## Mus musculus Glcci1, Glucocorticoid-induced transcript 1 protein

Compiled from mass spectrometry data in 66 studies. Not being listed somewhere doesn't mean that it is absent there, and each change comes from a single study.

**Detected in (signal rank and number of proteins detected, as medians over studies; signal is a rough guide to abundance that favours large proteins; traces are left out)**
- pre-B cells [#1600 of 3100 (1 study)]
- late 2-cell embryo [#2600 of 5200 (2 studies, 2200 to 3000)]
- B cells [#3100 of 7200 (2 studies, 2300 to 3900)]
- late 1-cell embryo [#2700 of 5200 (2 studies, 2300 to 3200)]
- mast cells [#3100 of 6600 (1 study)]
- olfactory bulb [#2700 of 5200 (2 studies, 2100 to 3400)]
- glomeruli [#3900 of 9700 (1 study)]
- cerebellum [#3400 of 6600 (3 studies, 3200 to 3900)]
- MII oocytes [#3000 of 5200 (2 studies, 2900 to 3100)]
- prefrontal cortex [#3300 of 6200 (1 study)]
- mini-oocytes [#3400 of 6000 (1 study)]
- large intestine [#3800 of 7300 (1 study)]
- striatum [#3600 of 6500 (3 studies, 3400 to 3900)]
- hippocampus [#3700 of 6500 (5 studies, 2300 to 4700)]
- cortical neurons [#3800 of 6900 (3 studies, 2800 to 4600)]
- testis [#4300 of 8400 (3 studies, 2300 to 4300)]
- muscle stem cells [#3900 of 6900 (1 study)]
- thymus [#4200 of 7900 (2 studies, 3800 to 4600)]
- nucleus accumbens [#3600 of 5400 (1 study)]
- somites [#4400 of 7500 (1 study)]
- cortex [#3800 of 5400 (2 studies, 2900 to 4600)]
- cerebral cortex [#4300 of 7000 (4 studies, 3200 to 4600)]
- brain [#4700 of 7600 (7 studies, 2900 to 5400)]
- retina [#4900 of 7700 (1 study)]
- round spermatids [#4600 of 7000 (1 study)]
- glomerulus [#4800 of 7400 (2 studies, 3800 to 5800)]
- gonadal adipose tissue [#4500 of 6400 (1 study)]
- embryo head [#4800 of 7400 (1 study)]
- primary neurons [#5400 of 9200 (1 study)]
- pancreatic islets [#5300 of 8500 (2 studies, 4800 to 5900)]
- blood progenitor cells [#5300 of 8300 (1 study)]
- anterior presomitic mesoderm [#5000 of 7500 (1 study)]
- stomach [#5000 of 7100 (1 study)]
- spinal cord stem cell cultures [#5200 of 7700 (1 study)]
- posterior presomitic mesoderm [#5100 of 7400 (1 study)]

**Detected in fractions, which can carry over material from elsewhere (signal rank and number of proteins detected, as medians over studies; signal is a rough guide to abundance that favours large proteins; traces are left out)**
- cerebral cortex, cytosol [#2300 of 8200 (1 study)]

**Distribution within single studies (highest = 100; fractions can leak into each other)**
- late 2-cell embryo 100, late 1-cell embryo 99, 4-cell embryo 72, MII oocytes 57, down to blastocyst 6
- brain 100, large intestine 63, subcutaneous white adipose tissue 50, gonadal adipose tissue 43, down to bone marrow 22
- fractions of neural stem cells: cytosol 100, whole 73, nucleus 17

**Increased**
- mouse C3H10T1/2 cells | Acly shRNA knockdown vs control | 3x (n=3)
- CD8+ T cells from wild-type mice | CD3/CD28 stimulation for 48 h vs not stimulated, Foxk1 knockout | 1.9x (n=4)
- immortalized adult-derived mouse microglial (IMG) cells | Kdm5b knockout pool vs wild type, both with 50 mM ethanol for 24 h | 1.7x (n=3)
- immortalized adult-derived mouse microglial (IMG) cells | Kdm5b knockout pool vs wild type, both with LPS for 24 h | 1.6x (n=3)
- mouse oocytes and preimplantation embryos | late 1-cell embryo vs MII oocyte | 1.7x (n=3)
- cultured primary mouse mast cells | IL-4 vs untreated | 1.6x (n=4)
- cultured primary mouse mast cells | IgE and IL-4 vs untreated | 1.7x (n=4)
- cultured primary mouse mast cells | IgE and IL-33 vs untreated | 1.7x (n=4)
- cultured primary mouse mast cells | IL-4 and IL-33 vs untreated | 1.7x (n=4)
- cultured primary mouse mast cells | IgE, IL-4 and IL-33 vs untreated | 1.6x (n=4)
- oocyte-like cells (mini-oocytes) induced in culture from mouse embryonic stem cells vs fully grown oocytes collected from ovaries of mice | 4F mini-oocytes (day 21) vs in vivo fully grown oocytes | 3.6x (n=3)
- oocyte-like cells (mini-oocytes) induced in culture from mouse embryonic stem cells vs fully grown oocytes collected from ovaries of mice | 8F mini-oocytes (day 21) vs in vivo fully grown oocytes | 2.6x (n=3)
- oocytes isolated from mouse ovaries | postnatal day 5 vs day 2 | 2.7x (n=6)
- sorted male germ cells from mouse testis | early pachytene vs zygotene spermatocytes | 2.2x (n=3)

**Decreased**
- mouse oocytes and preimplantation embryos | 8-cell embryo vs 4-cell embryo | 1.7x (n=3)
- splenic follicular B cells from mice, sorted and activated in culture with anti-IgM and IL-4 for 24 h | Myc knockout vs control | 1.6x (n=3)
- primary B cells from mouse lymph nodes | activated vs naive | 1.9x (n=3)
- splenic CD23+ B cells from mice, purified and stimulated in vitro | TLR9 ligand added vs none, in wild-type B cells stimulated with anti-IgM and anti-CD40 | 1.5x (n=4)
- splenic CD23+ B cells from mice, purified and stimulated in vitro | TLR9 ligand added vs none, in Rock1 knockout B cells stimulated with anti-IgM and anti-CD40 | 1.5x (n=4)
- B cells purified from lymph nodes of adult C57BL/6 mice | anti-IgM + anti-CD40 + IL-4 (40 h) vs naive | 1.8x (n=3)
- FACS-sorted blood progenitor cells from mice | GATA-2 -77 enhancer mutant vs wild type | 3.9x (n=3)
- primary CD4+ T cells from mice transduced with an empty vector | CD3/CD28 activation for 48 h vs non-stimulated, empty vector | 1.7x (n=4)
- corpus callosum of mice | lysolecithin lesion at 7 dpi vs no injection | 1.9x (n=4)
- mouse oocytes and preimplantation embryos | morula vs 8-cell embryo | 2.2x (n=3)
- oocytes isolated from mouse ovaries | postnatal day 15 vs day 10 | 3.5x (n=6)
- primary hepatocytes isolated from liver of adult male C57BL/6NTac mice and 2D-cultured vs liver of adult male C57BL/6NTac mice | 24 h 2D culture of primary hepatocytes vs whole liver | quantified only in Liver (n=8)
- sorted male germ cells from mouse testis | early diplotene vs late pachytene spermatocytes | 2.7x (n=3)

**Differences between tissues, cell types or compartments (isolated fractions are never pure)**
- mouse neural stem cells | nucleus vs whole cell input | 4.2x lower (n=4)
- mouse neural stem cells | nucleus vs cytosol | 5.6x lower (n=4)

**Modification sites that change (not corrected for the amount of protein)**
- S136 phosphorylation (Q8K3I9): mouse Ba/F3 pro-B cells expressing JAK2 | JAK2 V617F vs wild-type JAK2, both untreated | 3.4x lower (n=4)
- S136 phosphorylation (Q8K3I9): mouse Ba/F3 pro-B cells expressing JAK2 | EPO vs untreated, wild-type JAK2 | 1.6x lower (n=4)
- S136 and/or S139 phosphorylation (Q8K3I9): mouse 3T3-L1 adipocytes differentiated in culture | chronic insulin vs untreated, both insulin-stimulated | 2.3x higher (n=4)
- S136 and/or S139 phosphorylation (Q8K3I9): mouse 3T3-L1 adipocytes differentiated in culture | dexamethasone vs untreated, both insulin-stimulated | 1.9x lower (n=4)
- S136 and/or S139 phosphorylation (Q8K3I9): mouse 3T3-L1 adipocytes differentiated in culture | dexamethasone vs untreated, both unstimulated | 1.9x lower (n=4)
- S139 phosphorylation (Q8K3I9): 3T3-L1 adipocytes differentiated in culture from fibroblasts | BCNU and auranofin (2 h) vs untreated, both stimulated with insulin | 2x lower (n=4)
- S139 phosphorylation (Q8K3I9): mouse Ba/F3 pro-B cells expressing JAK2 | JAK2 V617F vs wild-type JAK2, both untreated | 4.6x lower (n=4)
- S139 phosphorylation (Q8K3I9): mouse Ba/F3 pro-B cells expressing JAK2 | EPO vs untreated, wild-type JAK2 | 2.1x lower (n=4)
- S139 phosphorylation (Q8K3I9): mouse Ba/F3 pro-B cells expressing JAK2 | ruxolitinib and EPO vs EPO alone, wild-type JAK2 | 1.6x higher (n=4)
- S248 phosphorylation (Q8K3I9): mouse 3T3-L1 adipocytes differentiated in culture | chronic insulin vs untreated, both insulin-stimulated | 2.1x higher (n=4)
- S248 phosphorylation (Q8K3I9): mouse 3T3-L1 adipocytes differentiated in culture | dexamethasone vs untreated, both insulin-stimulated | 1.7x lower (n=4)
- S26 phosphorylation (Q8K3I9): mouse 3T3-L1 adipocytes differentiated in culture | chronic insulin vs untreated, both insulin-stimulated | 2.8x higher (n=4)
- S293 phosphorylation (Q8K3I9): mouse 3T3-L1 adipocytes differentiated in culture | chronic insulin vs untreated, both insulin-stimulated | 1.6x higher (n=4)
- S293 phosphorylation (Q8K3I9): mouse 3T3-L1 adipocytes differentiated in culture | dexamethasone vs untreated, both insulin-stimulated | 1.8x lower (n=4)
- S293 phosphorylation (Q8K3I9): mouse 3T3-L1 adipocytes differentiated in culture | dexamethasone vs untreated, both unstimulated | 1.7x lower (n=4)
- S293 phosphorylation (Q8K3I9): embryonic hearts of E13.5 mice | Dp1Tyb (three Dyrk1a copies) vs Dp1Tyb with Dyrk1a reduced to two copies | 1.4x higher (n=5)
- S335 phosphorylation (Q8K3I9): 3T3-L1 adipocytes differentiated in culture from fibroblasts | BCNU and auranofin (2 h) vs untreated, both stimulated with insulin | 1.6x lower (n=4)
- S384 phosphorylation (Q8K3I9): mouse 3T3-L1 adipocytes differentiated in culture | dexamethasone vs untreated, both insulin-stimulated | 2.9x lower (n=4)
- S384 phosphorylation (Q8K3I9): mouse 3T3-L1 adipocytes differentiated in culture | dexamethasone vs untreated, both unstimulated | 2.4x lower (n=4)
- S384 phosphorylation (Q8K3I9): mouse Ba/F3 pro-B cells expressing JAK2 | EPO vs untreated, wild-type JAK2 | 2.4x lower (n=4)
- S384 phosphorylation (Q8K3I9): mouse Ba/F3 pro-B cells expressing JAK2 | ruxolitinib and EPO vs EPO alone, wild-type JAK2 | 2.7x higher (n=4)
- S384 phosphorylation (Q8K3I9): mouse Ba/F3 pro-B cells expressing JAK2 V617F | Ybx1 shRNA knockdown vs non-targeting shRNA | 1.5x higher (n=4)
- S386 phosphorylation (Q8K3I9): mouse 3T3-L1 adipocytes differentiated in culture | chronic insulin vs untreated, both insulin-stimulated | 2.1x higher (n=4)
- S388 phosphorylation (Q8K3I9): mouse 3T3-L1 adipocytes differentiated in culture | chronic insulin vs untreated, both insulin-stimulated | 2.1x higher (n=4)
- S388 phosphorylation (Q8K3I9): mouse 3T3-L1 adipocytes differentiated in culture | dexamethasone vs untreated, both insulin-stimulated | 1.6x lower (n=4)
- S396 phosphorylation (Q8K3I9): embryonic hearts of E13.5 mice | Dp1Tyb (three Dyrk1a copies) vs Dp1Tyb with Dyrk1a reduced to two copies | 1.3x higher (n=5)
- S69 phosphorylation (Q8K3I9): mouse 3T3-L1 adipocytes differentiated in culture | chronic insulin vs untreated, both insulin-stimulated | 3x higher (n=4)
- S96 phosphorylation (Q8K3I9): mouse 3T3-L1 adipocytes differentiated in culture | chronic insulin vs untreated, both insulin-stimulated | 2.6x higher (n=4)
- S96 phosphorylation (Q8K3I9): mouse Ba/F3 pro-B cells expressing JAK2 | JAK2 V617F vs wild-type JAK2, both untreated | 4.5x lower (n=4)
- S96 phosphorylation (Q8K3I9): mouse Ba/F3 pro-B cells expressing JAK2 | EPO vs untreated, wild-type JAK2 | 2.7x lower (n=4)
- S98 phosphorylation (Q8K3I9): 3T3-L1 adipocytes differentiated in culture from fibroblasts | BCNU and auranofin (2 h) vs untreated, both without insulin | 1.7x lower (n=4)
- S98 phosphorylation (Q8K3I9): mouse 3T3-L1 adipocytes differentiated in culture | dexamethasone vs untreated, both insulin-stimulated | 2.2x lower (n=4)
- S98 phosphorylation (Q8K3I9): mouse Ba/F3 pro-B cells expressing JAK2 | JAK2 V617F vs wild-type JAK2, both untreated | 14x lower (n=4)
- S99 phosphorylation (Q8K3I9): mouse Ba/F3 pro-B cells expressing JAK2 | EPO vs untreated, wild-type JAK2 | 2x lower (n=4)
- S99 phosphorylation (Q8K3I9): mouse Ba/F3 pro-B cells expressing JAK2 | ruxolitinib and EPO vs EPO alone, wild-type JAK2 | 2.5x lower (n=4)
- S99 phosphorylation (Q8K3I9): mouse Ba/F3 pro-B cells expressing JAK2 V617F | Ybx1 shRNA knockdown vs non-targeting shRNA | 1.7x higher (n=4)
- T101 phosphorylation (Q8K3I9): mouse 3T3-L1 adipocytes differentiated in culture | insulin (100 nM, 10 min) vs no insulin, in dexamethasone-treated cells | 13x lower (n=4)
- T101 phosphorylation (Q8K3I9): mouse Ba/F3 pro-B cells expressing JAK2 V617F | Ybx1 shRNA knockdown vs non-targeting shRNA | 2.8x higher (n=4)
- T333 phosphorylation (Q8K3I9): mouse 3T3-L1 adipocytes differentiated in culture | dexamethasone vs untreated, both insulin-stimulated | 6.7x lower (n=4)
- T340 phosphorylation (Q8K3I9): 3T3-L1 adipocytes differentiated in culture from fibroblasts | BCNU and auranofin (2 h) vs untreated, both stimulated with insulin | 2x lower (n=4)
- T340 phosphorylation (Q8K3I9): mouse Ba/F3 pro-B cells expressing JAK2 | ruxolitinib and EPO vs EPO alone, wild-type JAK2 | 4x higher (n=4)
- Y393 phosphorylation (Q8K3I9): mouse 3T3-L1 adipocytes differentiated in culture | insulin (100 nM, 10 min) vs no insulin, in MPQ-treated cells | 2.5x higher (n=4)